DIP2B Disco interacting protein 2 homolog B, Chlorocebus sabaeus

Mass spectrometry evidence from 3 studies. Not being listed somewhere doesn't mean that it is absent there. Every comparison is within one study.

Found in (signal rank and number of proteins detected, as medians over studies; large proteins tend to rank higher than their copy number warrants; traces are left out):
COS-7 cells	#2800 of 7900 (1 study)
Vero E6 cells (Chlorocebus sabaeus with Severe acute respiratory syndrome coronavirus 2)	#2600 of 4300 (2 studies, 1500 to 3600)
Vero E6 cells	#3700 of 6100 (1 study)